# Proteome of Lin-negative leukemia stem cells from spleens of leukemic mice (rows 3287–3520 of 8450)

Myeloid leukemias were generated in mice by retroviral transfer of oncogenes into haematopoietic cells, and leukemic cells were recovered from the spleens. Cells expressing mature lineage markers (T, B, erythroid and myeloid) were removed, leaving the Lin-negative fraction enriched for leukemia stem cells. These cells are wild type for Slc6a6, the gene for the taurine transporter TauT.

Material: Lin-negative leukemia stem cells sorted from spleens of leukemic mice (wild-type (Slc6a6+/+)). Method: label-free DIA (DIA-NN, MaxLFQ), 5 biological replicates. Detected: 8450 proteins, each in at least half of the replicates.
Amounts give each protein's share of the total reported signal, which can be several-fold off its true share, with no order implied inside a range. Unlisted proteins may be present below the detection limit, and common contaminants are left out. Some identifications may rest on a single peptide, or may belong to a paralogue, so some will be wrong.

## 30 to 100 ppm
• Aak1 (AP2-associated protein kinase 1)
• Abcd3 (ATP-binding cassette sub-family D member 3)
• Abcf3 (ATP-binding cassette sub-family F member 3)
• Abhd14b (Putative protein-lysine deacylase ABHD14B)
• Acsl4 (Long-chain-fatty-acid--CoA ligase 4)
• Actn1 (Alpha-actinin-1)
• Adar (Double-stranded RNA-specific adenosine deaminase)
• Adat1 (tRNA-specific adenosine deaminase 1)
• Afg3l1 (Mitochondrial inner membrane m-AAA protease component AFG3L1)
• Akr1b10 (Aldo-keto reductase family 1, member B10 (aldose reductase))
• Akr1c12 (Aldo-keto reductase a)
• Amfr (E3 ubiquitin-protein ligase AMFR)
• Apip (Methylthioribulose-1-phosphate dehydratase)
• Arhgap15 (Rho GTPase-activating protein 15)
• Arpc5l (Actin-related protein 2/3 complex subunit 5-like protein)
• Atm (Serine-protein kinase ATM)
• Bacc1 (BPTF-associated chromatin complex component 1)
• Bbx (HMG box transcription factor BBX)
• Bcas3 (BCAS3 microtubule associated cell migration factor)
• Bckdha (2-oxoisovalerate dehydrogenase subunit alpha, mitochondrial)
• Bcs1l (Mitochondrial chaperone BCS1)
• Blm (RecQ-like DNA helicase BLM)
• Bloc1s3 (Biogenesis of lysosome-related organelles complex 1 subunit 3)
• Brd3 (Bromodomain-containing protein 3)
• Brpf1 (Peregrin)
• C2cd5 (C2 domain-containing protein 5)
• Casp7 (Caspase-7)
• Cbr4 (3-oxoacyl-[acyl-carrier-protein] reductase)
• Ccdc43 (Coiled-coil domain-containing protein 43)
• Ccl9 (C-C motif chemokine 9)
• Ccnk (Cyclin-K)
• Ccnl2 (Cyclin-L2)
• Cdca7 (Cell division cycle-associated protein 7)
• Cdk17 (Cyclin-dependent kinase 17)
• Cdk5rap3 (CDK5 regulatory subunit-associated protein 3)
• Cdkn2aip (CDKN2A-interacting protein)
• Chd8 (Chromodomain-helicase-DNA-binding protein 8)
• Ciz1 (CDKN1A-interacting zinc finger protein 1)
• Clasp2 (CLIP-associating protein 2)
• Clec10a (C-type lectin domain family 10 member A)
• Clptm1l (Lipid scramblase CLPTM1L)
• Cnp (2',3'-cyclic-nucleotide 3'-phosphodiesterase)
• Commd4 (COMM domain-containing protein 4)
• Crlf2 (Cytokine receptor-like factor 2)
• Ctbp2 (C-terminal-binding protein 2)
• Cux1 (Homeobox protein cut-like 1)
• Cyb5r1 (NADH-cytochrome b5 reductase 1)
• Dcaf1 (DDB1- and CUL4-associated factor 1)
• Dctn5 (Dynactin subunit 5)
• Dhrs7b (Dehydrogenase/reductase SDR family member 7B)
• Dhx16 (RNA helicase)
• Dhx33 (ATP-dependent RNA helicase DHX33)
• Dnase2 (Deoxyribonuclease-2-alpha)
• Dock11 (Dedicator of cytokinesis protein 11)
• Dohh (Deoxyhypusine hydroxylase)
• Dph5 (Diphthine methyl ester synthase)
• Edem1 (ER degradation-enhancing alpha-mannosidase-like protein 1)
• Eef1akmt4 (EEF1A lysine methyltransferase 4)
• Ehhadh (Peroxisomal bifunctional enzyme)
• Ehmt1 (Histone-lysine N-methyltransferase EHMT1)
• Ehmt2 (Histone-lysine N-methyltransferase EHMT2)
• Elane (Neutrophil elastase)
• Endod1 (Endonuclease domain-containing 1 protein)
• Enoph1 (Enolase-phosphatase E1)
• Ercc1 (DNA excision repair protein ERCC-1)
• Etnk1 (Ethanolamine kinase 1)
• F2r (Proteinase-activated receptor 1)
• Fadd (FAS-associated death domain protein)
• Faim (Fas apoptotic inhibitory molecule 1)
• Fam136a (Protein FAM136A)
• Fgb (Fibrinogen beta chain)
• Fnbp1 (Formin-binding protein 1)
• Fnbp4 (Formin-binding protein 4)
• Fnta (Protein farnesyltransferase/geranylgeranyltransferase type-1 subunit alpha)
• Focad (Focadhesin)
• Fryl (FRY-like transcription coactivator)
• Gba1 (Lysosomal acid glucosylceramidase)
• Gga1 (ADP-ribosylation factor-binding protein GGA1)
• Git2 (ARF GTPase-activating protein GIT2)
• Gnpnat1 (Glucosamine 6-phosphate N-acetyltransferase)
• Golga2 (Golgin subfamily A member 2)
• Gpatch4 (G patch domain-containing protein 4)
• Gstk1 (Glutathione S-transferase kappa 1)
• Gtf2h1 (General transcription factor IIH subunit 1)
• Gtf3c1 (General transcription factor 3C polypeptide 1)
• Guk1 (Guanylate kinase)
• Hspbp1 (Hsp70-binding protein 1)
• Incenp (Inner centromere protein)
• Ints14 (Integrator complex subunit 14)
• Ints2 (Integrator complex subunit 2)
• Irf9 (Interferon regulatory factor 9)
• Itga5 (Integrin alpha-5)
• Itsn2 (Intersectin-2)
• Jak1 (Tyrosine-protein kinase JAK1)
• Kctd10 (BTB/POZ domain-containing adapter for CUL3-mediated RhoA degradation protein 3)
• Kdm3b (Lysine-specific demethylase 3B)
• Keap1 (Kelch-like ECH-associated protein 1)
• Kntc1 (Kinetochore-associated protein 1)
• Lactb2 (Endoribonuclease LACTB2)
• Lancl2 (LanC-like protein 2)
• Lipa (Lysosomal acid lipase/cholesteryl ester hydrolase)
• Lmo2 (Rhombotin-2)
• Lss (Lanosterol synthase)
• Macrod1 (ADP-ribose glycohydrolase MACROD1)
• Map7 (Ensconsin)
• Mark2 (Serine/threonine-protein kinase MARK2)
• Mcm3ap (Germinal-center associated nuclear protein)
• Med23 (Mediator of RNA polymerase II transcription subunit 23)
• Mettl14 (N(6)-adenosine-methyltransferase non-catalytic subunit METTL14)
• Mettl4 (N(6)-adenine-specific methyltransferase METTL4)
• Mettl7a1 (Methyltransferase-like 7A1)
• Mgst3 (Glutathione S-transferase 3, mitochondrial)
• Mia3 (Transport and Golgi organization protein 1 homolog)
• Mrpl20 (Large ribosomal subunit protein bL20m)
• Mrpl27 (Large ribosomal subunit protein bL27m)
• Mrpl35 (Large ribosomal subunit protein bL35m)
• Mrps10 (Small ribosomal subunit protein uS10m)
• Mrps9 (Small ribosomal subunit protein uS9m)
• Mt2 (Metallothionein-2)
• Mtfp1 (Mitochondrial fission process protein 1)
• Nacc1 (Nucleus accumbens-associated protein 1)
• Nadk (NAD kinase)
• Napg (Gamma-soluble NSF attachment protein)
• Nars2 (Asparaginyl-tRNA synthetase)
• Nbas (Neuroblastoma-amplified sequence)
• Nelfb (Negative elongation factor B)
• Ngrn (Neugrin)
• Nmnat3 (Nicotinamide/nicotinic acid mononucleotide adenylyltransferase 3)
• Nom1 (Nucleolar MIF4G domain-containing protein 1)
• Nopchap1 (NOP protein chaperone 1)
• Nqo1 (NAD(P)H dehydrogenase [quinone] 1)
• Ntaq1 (Protein N-terminal glutamine amidohydrolase)
• Ntpcr (Cancer-related nucleoside-triphosphatase homolog)
• Nucb1 (Nucleobindin-1)
• Odr4 (Protein odr-4 homolog)
• P10404 (MLV-related proviral Env polyprotein)
• Parl (Presenilin-associated rhomboid-like protein, mitochondrial)
• Pbx3 (Pre-B-cell leukemia transcription factor 3)
• Pip4k2c (Phosphatidylinositol 5-phosphate 4-kinase type-2 gamma)
• Pnisr (Arginine/serine-rich protein PNISR)
• Pon2 (Serum paraoxonase/arylesterase 2)
• Ppfia1 (Ppfia1 protein)
• Ppil3 (Peptidyl-prolyl cis-trans isomerase-like 3)
• Praf2 (PRA1 family protein 2)
• Prkdc (DNA-dependent protein kinase catalytic subunit)
• Prkrip1 (PRKR-interacting protein 1)
• Ptcd2 (Pentatricopeptide repeat-containing protein 2, mitochondrial)
• Ptpmt1 (Phosphatidylglycerophosphatase and protein-tyrosine phosphatase 1)
• Ptpre (Receptor-type tyrosine-protein phosphatase epsilon)
• Q8C5K5 (Uncharacterized protein CXorf38 homolog)
• Rab4b (Ras-related protein Rab-4B)
• Rab5b (Ras-related protein Rab-5B)
• Rai14 (Ankycorbin)
• Ranbp9 (Ran-binding protein 9)
• Rassf5 (Ras association domain-containing protein 5)
• Rb1 (Retinoblastoma-associated protein)
• Rbbp8 (DNA endonuclease RBBP8)
• Rbpj (Recombining binding protein suppressor of hairless)
• Rnf123 (E3 ubiquitin-protein ligase RNF123)
• Rnf20 (E3 ubiquitin-protein ligase BRE1A)
• rp9 (Retinitis pigmentosa 9 protein homolog)
• Rprd1a (Regulation of nuclear pre-mRNA domain-containing protein 1A)
• Rps19bp1 (Active regulator of SIRT1)
• Rpusd2 (Pseudouridylate synthase RPUSD2)
• Rsrc2 (Arginine/serine-rich coiled-coil protein 2)
• Sdsl (Serine dehydratase-like)
• Sel1l (Protein sel-1 homolog 1)
• Selenoo (Protein adenylyltransferase SelO, mitochondrial)
• Setd1a (Histone-lysine N-methyltransferase SETD1A)
• Sfxn2 (Sideroflexin-2)
• Sh3glb2 (Endophilin-B2)
• Shoc2 (Leucine-rich repeat protein SHOC-2)
• Slc19a1 (Reduced folate transporter)
• Slc7a8 (Large neutral amino acids transporter small subunit 2)
• Smarcd1 (SWI/SNF-related matrix-associated actin-dependent regulator of chromatin subfamily D member 1)
• Smc5 (Structural maintenance of chromosomes protein 5)
• Smpdl3b (Acid sphingomyelinase-like phosphodiesterase 3b)
• Smyd2 (N-lysine methyltransferase SMYD2)
• Smyd5 (Protein-lysine N-trimethyltransferase SMYD5)
• Ssbp3 (Single-stranded DNA-binding protein 3)
• Stat5b (Signal transducer and activator of transcription 5B)
• Stk10 (Serine/threonine-protein kinase 10)
• Stk17b (Serine/threonine-protein kinase 17B)
• Stk4 (Serine/threonine-protein kinase 4)
• Sts (Steryl-sulfatase)
• Stub1 (E3 ubiquitin-protein ligase CHIP)
• Stx7 (Syntaxin-7)
• Sumf2 (Inactive C-alpha-formylglycine-generating enzyme 2)
• Suv39h1 (Histone-lysine N-methyltransferase SUV39H1)
• Syne1 (Nesprin-1)
• Synj2bp (Synaptojanin-2-binding protein)
• Szrd1 (SUZ RNA-binding domain-containing)
• Taf9 (Transcription initiation factor TFIID subunit 9)
• Tars3 (Threonine--tRNA ligase 2, cytoplasmic)
• Tdp1 (Tyrosyl-DNA phosphodiesterase 1)
• Tes (Testin)
• Tfdp1 (Transcription factor Dp-1)
• Thada (tRNA (32-2'-O)-methyltransferase regulator THADA)
• Timm21 (Mitochondrial import inner membrane translocase subunit Tim21)
• Timm22 (Mitochondrial import inner membrane translocase subunit Tim22)
• Tlk1 (Serine/threonine-protein kinase tousled-like 1)
• Tm7sf3 (Transmembrane 7 superfamily member 3)
• Tmem106b (Transmembrane protein 106B)
• Tmem131 (Transmembrane protein 131)
• Tmem186 (Transmembrane protein 186)
• Tnfaip2 (Tumor necrosis factor alpha-induced protein 2)
• Top3b (DNA topoisomerase 3-beta-1)
• Tp53bp1 (TP53-binding protein 1)
• Trappc4 (Trafficking protein particle complex subunit 4)
• Trappc5 (Trafficking protein particle complex subunit 5)
• Trmt1 (tRNA (guanine(26)-N(2))-dimethyltransferase)
• Trmt10c (tRNA methyltransferase 10 homolog C)
• Tsen54 (tRNA-splicing endonuclease subunit Sen54)
• Tssc4 (U5 small nuclear ribonucleoprotein TSSC4)
• Ttf2 (Transcription termination factor 2)
• Uap1 (UDP-N-acetylhexosamine pyrophosphorylase)
• Ubac1 (Ubiquitin-associated domain-containing protein 1)
• Ube4a (Ubiquitin conjugation factor E4 A)
• Ublcp1 (Ubiquitin-like domain-containing CTD phosphatase 1)
• Uchl3 (Ubiquitin carboxyl-terminal hydrolase isozyme L3)
• Unc119 (Protein unc-119 homolog A)
• Usp36 (Ubiquitin carboxyl-terminal hydrolase 36)
• Vamp7 (Vesicle-associated membrane protein 7)
• Virma (Protein virilizer homolog)
• Vma22 (Vacuolar ATPase assembly protein VMA22)
• Vps11 (Vacuolar protein sorting-associated protein 11 homolog)
• Vps18 (Vacuolar protein sorting-associated protein 18 homolog)
• Vwa8 (von Willebrand factor A domain-containing protein 8)
• Wdfy4 (WD repeat- and FYVE domain-containing protein 4)
• Wdr70 (WD repeat-containing protein 70)
• Zfp36l2 (mRNA decay activator protein ZFP36L2)
• Znf330 (Zinc finger protein 330)
• Znf622 (Cytoplasmic 60S subunit biogenesis factor ZNF622)
• Znhit3 (Zinc finger HIT domain-containing protein 3)